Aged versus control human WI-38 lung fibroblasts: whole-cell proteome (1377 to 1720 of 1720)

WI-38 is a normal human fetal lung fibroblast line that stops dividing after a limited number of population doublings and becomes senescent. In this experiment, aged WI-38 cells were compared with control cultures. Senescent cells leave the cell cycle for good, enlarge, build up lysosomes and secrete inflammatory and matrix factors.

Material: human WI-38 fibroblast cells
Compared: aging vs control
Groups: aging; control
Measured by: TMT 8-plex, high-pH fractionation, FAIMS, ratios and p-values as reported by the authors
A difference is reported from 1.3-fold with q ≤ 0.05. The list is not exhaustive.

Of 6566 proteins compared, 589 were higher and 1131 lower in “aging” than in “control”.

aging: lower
HMG20B [Q9P0W2]; 1.9x
NCOA5 [Q9HCD5]; 1.9x
USP16 [Q9Y5T5]; 1.8x
ELAVL1 [Q15717]; 1.8x
ELAC2 [Q9BQ52]; 1.8x
ANAPC10 [Q9UM13]; 1.8x
MALSU1 [Q96EH3]; 1.8x
POLR2L [P62875]; 1.8x
ANAPC7 [Q9UJX3]; 1.8x
DDX56 [Q9NY93]; 1.8x
ZC3H4 [Q9UPT8]; 1.8x
CEBPZ [Q03701]; 1.8x
COX20 [Q5RI15]; 1.8x
USP36 [Q9P275]; 1.8x
EHMT1 [Q9H9B1]; 1.8x
NUP35 [Q8NFH5]; 1.8x
SMARCC2 [Q8TAQ2]; 1.8x
RBM26 [Q5T8P6]; 1.8x
HNRNPLL [Q8WVV9]; 1.8x
GEMIN5 [Q8TEQ6]; 1.8x
XRN2 [Q9H0D6]; 1.8x
NSUN5 [Q96P11]; 1.8x
SAFB2 [Q14151]; 1.8x
PRPF8 [Q6P2Q9]; 1.8x
CENPB [P07199]; 1.8x
RING1 [Q06587]; 1.8x
ABI2 [Q9NYB9]; 1.8x
MORF4L2 [Q15014]; 1.8x
SF3B6 [Q9Y3B4]; 1.8x
SRSF5 [Q13243]; 1.8x
DOCK10 [Q96BY6]; 1.8x
TEAD1 [P28347]; 1.8x
CSTF2 [P33240]; 1.8x
NBN [O60934]; 1.8x
CPSF1 [Q10570]; 1.8x
ERF [P50548]; 1.8x
SLC7A1 [P30825]; 1.8x
HMG20A [Q9NP66]; 1.8x
USP34 [Q70CQ2]; 1.8x
BOD1L1 [Q8NFC6]; 1.8x
ZDHHC20 [Q5W0Z9]; 1.8x
GNL2 [Q13823]; 1.8x
BAG4 [O95429]; 1.8x
AATF [Q9NY61]; 1.8x
NUP37 [Q8NFH4]; 1.8x
AAR2 [Q9Y312]; 1.8x
DIDO1 [Q9BTC0]; 1.8x
POLR3C [Q9BUI4]; 1.8x
PCDHGC3 [Q9UN70]; 1.8x
THRAP3 [Q9Y2W1]; 1.8x
DDX17 [Q92841]; 1.8x
NOL6 [Q9H6R4]; 1.8x
MOV10 [Q9HCE1]; 1.8x
IMP3 [Q9NV31]; 1.8x
MLF2 [Q15773]; 1.8x
RRP12 [Q5JTH9]; 1.8x
RPL34 [P49207]; 1.8x
ESF1 [Q9H501]; 1.8x
YY1 [P25490]; 1.8x
HELZ2 [Q9BYK8]; 1.8x
CDK9 [P50750]; 1.8x
ABHD5 [Q8WTS1]; 1.8x
LRRC41 [Q15345]; 1.8x
NUDT21 [O43809]; 1.8x
MBNL1 [Q9NR56]; 1.8x
POLR2G [P62487]; 1.8x
RCL1 [Q9Y2P8]; 1.8x
CD2BP2 [O95400]; 1.8x
MAD2L1BP [Q15013]; 1.8x
TMF1 [P82094]; 1.8x
MIER1 [Q8N108]; 1.8x
EXOSC4 [Q9NPD3]; 1.8x
LUC7L3 [O95232]; 1.8x
POLR1F [Q3B726]; 1.8x
ZNF593 [O00488]; 1.8x
CCNK [O75909]; 1.8x
ZC3HC1 [Q86WB0]; 1.8x
PWP2 [Q15269]; 1.8x
DDX41 [Q9UJV9]; 1.8x
PUF60 [Q9UHX1]; 1.8x
API5 [Q9BZZ5]; 1.8x
ZNF579 [Q8NAF0]; 1.8x
NELFA [Q9H3P2]; 1.8x
BPTF [Q12830]; 1.8x
POLRMT [O00411]; 1.8x
RCOR3 [Q9P2K3]; 1.8x
CREB3L2 [Q70SY1]; 1.8x
EFCAB14 [O75071]; 1.8x
RSF1 [Q96T23]; 1.8x
CUL4A [Q13619]; 1.8x
UCHL5 [Q9Y5K5]; 1.8x
SRP14 [P37108]; 1.8x
TAF6 [P49848]; 1.8x
INTS11 [Q5TA45]; 1.8x
PPP4R3A [Q6IN85]; 1.8x
DDX46 [Q7L014]; 1.8x
NEPRO [Q6NW34]; 1.8x
DTYMK [P23919]; 1.8x
EFTUD2 [Q15029]; 1.8x
RRP9 [O43818]; 1.8x
GPATCH8 [Q9UKJ3]; 1.8x
EIF5 [P55010]; 1.8x
NOP16 [Q9Y3C1]; 1.8x
CTBP1 [Q13363]; 1.8x
TRMT1L [Q7Z2T5]; 1.8x
SMARCA1 [P28370]; 1.8x
SNRPE [P62304]; 1.8x
FTSJ3 [Q8IY81]; 1.8x
SUGP2 [Q8IX01]; 1.8x
DHX36 [Q9H2U1]; 1.8x
NFIX [Q14938]; 1.8x
TLE1 [Q04724]; 1.8x
BOP1 [Q14137]; 1.8x
ANAPC5 [Q9UJX4]; 1.8x
MRRF [Q96E11]; 1.8x
PAXIP1 [Q6ZW49]; 1.7x
WDR55 [Q9H6Y2]; 1.7x
WWP2 [O00308]; 1.7x
MORC2 [Q9Y6X9]; 1.7x
INTS13 [Q9NVM9]; 1.7x
WDR43 [Q15061]; 1.7x
DDX42 [Q86XP3]; 1.7x
TXNL4A [P83876]; 1.7x
CPSF6 [Q16630]; 1.7x
ISY1 [Q9ULR0]; 1.7x
STAMBPL1 [Q96FJ0]; 1.7x
INTS6 [Q9UL03]; 1.7x
SNIP1 [Q8TAD8]; 1.7x
USP39 [Q53GS9]; 1.7x
UTP11 [Q9Y3A2]; 1.7x
ZFP36L1 [Q07352]; 1.7x
RBM19 [Q9Y4C8]; 1.7x
RPL24 [P83731]; 1.7x
ZFR [Q96KR1]; 1.7x
PPIH [O43447]; 1.7x
BANF1 [O75531]; 1.7x
CTNNBL1 [Q8WYA6]; 1.7x
MTA1 [Q13330]; 1.7x
MORF4L1 [Q9UBU8]; 1.7x
G3BP1 [Q13283]; 1.7x
PPIL1 [Q9Y3C6]; 1.7x
ZCCHC24 [Q8N2G6]; 1.7x
BCLAF1 [Q9NYF8]; 1.7x
VANGL1 [Q8TAA9]; 1.7x
NSA2 [O95478]; 1.7x
CDK7 [P50613]; 1.7x
TUBG1 [P23258]; 1.7x
NIFK [Q9BYG3]; 1.7x
TRHDE [Q9UKU6]; 1.7x
CPSF2 [Q9P2I0]; 1.7x
RSL1D1 [O76021]; 1.7x
DHX8 [Q14562]; 1.7x
ARHGEF40 [Q8TER5]; 1.7x
NUP62 [P37198]; 1.7x
GOLPH3L [Q9H4A5]; 1.7x
CACUL1 [Q86Y37]; 1.7x
TARDBP [Q13148]; 1.7x
PAQR3 [Q6TCH7]; 1.7x
RPS7 [P62081]; 1.7x
DHX35 [Q9H5Z1]; 1.7x
NGDN [Q8NEJ9]; 1.7x
NT5DC2 [Q9H857]; 1.7x
WDR12 [Q9GZL7]; 1.7x
HTATSF1 [O43719]; 1.7x
BPNT2 [Q9NX62]; 1.7x
DDX51 [Q8N8A6]; 1.7x
MCM3AP [O60318]; 1.7x
CTHRC1 [Q96CG8]; 1.7x
TRIM24 [O15164]; 1.7x
STX10 [O60499]; 1.7x
PSME4 [Q14997]; 1.7x
RPL21 [P46778]; 1.7x
CCDC137 [Q6PK04]; 1.7x
ARHGAP42 [A6NI28]; 1.7x
EPS8 [Q12929]; 1.7x
AFDN [P55196]; 1.7x
MLLT1 [Q03111]; 1.7x
NARS2 [Q96I59]; 1.7x
DDX6 [P26196]; 1.6x
INTS4 [Q96HW7]; 1.6x
RRS1 [Q15050]; 1.6x
CETN2 [P41208]; 1.6x
DDX23 [Q9BUQ8]; 1.6x
NUP58 [Q9BVL2]; 1.6x
NUP42 [O15504]; 1.6x
UBR5 [O95071]; 1.6x
TNRC6B [Q9UPQ9]; 1.6x
BTBD2 [Q9BX70]; 1.6x
DDB2 [Q92466]; 1.6x
CLP1 [Q92989]; 1.6x
MTNAP1 [Q9BSJ5]; 1.6x
PABPC1 [P11940]; 1.6x
POLR3B [Q9NW08]; 1.6x
ANAPC4 [Q9UJX5]; 1.6x
GATC [O43716]; 1.6x
NCL [P19338]; 1.6x
CUL4B [Q13620]; 1.6x
TRIP12 [Q14669]; 1.6x
NUP98 [P52948]; 1.6x
CPNE2 [Q96FN4]; 1.6x
ALKBH5 [Q6P6C2]; 1.6x
SYNCRIP [O60506]; 1.6x
SSBP3 [Q9BWW4]; 1.6x
ILF3 [Q12906]; 1.6x
CNOT3 [O75175]; 1.6x
STAU2 [Q9NUL3]; 1.6x
KDM5C [P41229]; 1.6x
MED1 [Q15648]; 1.6x
USP10 [Q14694]; 1.6x
GOSR1 [O95249]; 1.6x
PRRC2C [Q9Y520]; 1.6x
TFIP11 [Q9UBB9]; 1.6x
ZRANB2 [O95218]; 1.6x
NPM1 [P06748]; 1.6x
MRPL42 [Q9Y6G3]; 1.6x
CENPV [Q7Z7K6]; 1.6x
SSBP4 [Q9BWG4]; 1.6x
KPNA3 [O00505]; 1.6x
CPSF4 [O95639]; 1.6x
BRI3BP [Q8WY22]; 1.6x
CDC16 [Q13042]; 1.6x
NUP93 [Q8N1F7]; 1.6x
E2F4 [Q16254]; 1.6x
POLR1C [O15160]; 1.6x
TJP2 [Q9UDY2]; 1.6x
CSNK1A1 [P48729]; 1.6x
TRMT5 [Q32P41]; 1.6x
ZKSCAN1 [P17029]; 1.6x
RPL15 [P61313]; 1.6x
WDFY2 [Q96P53]; 1.6x
PAXBP1 [Q9Y5B6]; 1.6x
PABPC4 [Q13310]; 1.6x
WDR82 [Q6UXN9]; 1.6x
MNAT1 [P51948]; 1.6x
POLR3E [Q9NVU0]; 1.6x
KNTC1 [P50748]; 1.6x
FBXW11 [Q9UKB1]; 1.6x
ZNF346 [Q9UL40]; 1.6x
RBM15 [Q96T37]; 1.6x
CCNH [P51946]; 1.6x
TRUB1 [Q8WWH5]; 1.6x
CNOT1 [A5YKK6]; 1.6x
NUP88 [Q99567]; 1.6x
EIF4G2 [P78344]; 1.6x
URB1 [O60287]; 1.5x
CNOT10 [Q9H9A5]; 1.5x
SRRM2 [Q9UQ35]; 1.5x
POMP [Q9Y244]; 1.5x
RPS3A [P61247]; 1.5x
NUP133 [Q8WUM0]; 1.5x
ZFC3H1 [O60293]; 1.5x
KPNB1 [Q14974]; 1.5x
GNL3L [Q9NVN8]; 1.5x
TTI1 [O43156]; 1.5x
USP7 [Q93009]; 1.5x
LSM7 [Q9UK45]; 1.5x
FXR1 [P51114]; 1.5x
NUP188 [Q5SRE5]; 1.5x
RPRD1B [Q9NQG5]; 1.5x
PPP2R5C [Q13362]; 1.5x
EIF2D [P41214]; 1.5x
ENTPD6 [O75354]; 1.5x
NELFE [P18615]; 1.5x
RPL13 [P26373]; 1.5x
RBPJ [Q06330]; 1.5x
MRPL17 [Q9NRX2]; 1.5x
RPL4 [P36578]; 1.5x
SART3 [Q15020]; 1.5x
GNAI3 [P08754]; 1.5x
RPL23A [P62750]; 1.5x
RPS4X [P62701]; 1.5x
CNOT9 [Q92600]; 1.5x
TRNT1 [Q96Q11]; 1.5x
LARP4B [Q92615]; 1.5x
SRP72 [O76094]; 1.5x
CSTF2T [Q9H0L4]; 1.5x
MRE11 [P49959]; 1.5x
BCL2L12 [Q9HB09]; 1.5x
NUP214 [P35658]; 1.5x
BTBD1 [Q9H0C5]; 1.5x
RPL12 [P30050]; 1.5x
RPL31 [P62899]; 1.5x
GOLPH3 [Q9H4A6]; 1.5x
RPS8 [P62241]; 1.5x
RPL26 [P61254]; 1.5x
TMEM237 [Q96Q45]; 1.5x
ZGPAT [Q8N5A5]; 1.5x
TAF5 [Q15542]; 1.5x
PSPC1 [Q8WXF1]; 1.5x
CDKN2AIP [Q9NXV6]; 1.5x
NUP43 [Q8NFH3]; 1.5x
RAE1 [P78406]; 1.5x
RPL35A [P18077]; 1.5x
PUS1 [Q9Y606]; 1.5x
IFI16 [Q16666]; 1.5x
NUP85 [Q9BW27]; 1.5x
RPL6 [Q02878]; 1.5x
ARFRP1 [Q13795]; 1.5x
LARP7 [Q4G0J3]; 1.5x
DDX3X [O00571]; 1.4x
TIAL1 [Q01085]; 1.4x
ANAPC2 [Q9UJX6]; 1.4x
RPL7A [P62424]; 1.4x
RPL17 [P18621]; 1.4x
RPL7 [P18124]; 1.4x
LARP1 [Q6PKG0]; 1.4x
ANAPC1 [Q9H1A4]; 1.4x
RPL3 [P39023]; 1.4x
NDE1 [Q9NXR1]; 1.4x
YBX3 [P16989]; 1.4x
MRPS31 [Q92665]; 1.4x
KRT19 [P08727]; 1.4x
NCOR1 [O75376]; 1.4x
CDK17 [Q00537]; 1.4x
RPL18A [Q02543]; 1.4x
DDB1 [Q16531]; 1.4x
NEIL2 [Q969S2]; 1.4x
EWSR1 [Q01844]; 1.4x
DCAF5 [Q96JK2]; 1.4x
FUBP3 [Q96I24]; 1.4x
RANBP9 [Q96S59]; 1.4x
PDE12 [Q6L8Q7]; 1.4x
FAM98B [Q52LJ0]; 1.4x
DHX57 [Q6P158]; 1.4x
CAAP1 [Q9H8G2]; 1.4x
RPL10 [P27635]; 1.4x
RPL9 [P32969]; 1.4x
RPL10A [P62906]; 1.4x
RPL11 [P62913]; 1.4x
TNPO1 [Q92973]; 1.4x
AKAP1 [Q92667]; 1.4x
CA12 [O43570]; 1.4x
RPL30 [P62888]; 1.4x
ATXN2L [Q8WWM7]; 1.3x
GTF2H2 [Q13888]; 1.3x
TCOF1 [Q13428]; 1.3x
AGO1 [Q9UL18]; 1.3x
PLEKHA5 [Q9HAU0]; 1.3x
RPS27A [P62979]; 1.3x
RPL28 [P46779]; 1.3x
PUM2 [Q8TB72]; 1.3x
RPL5 [P46777]; 1.3x
RPS26 [P62854]; 1.3x
CC2D1A [Q6P1N0]; 1.3x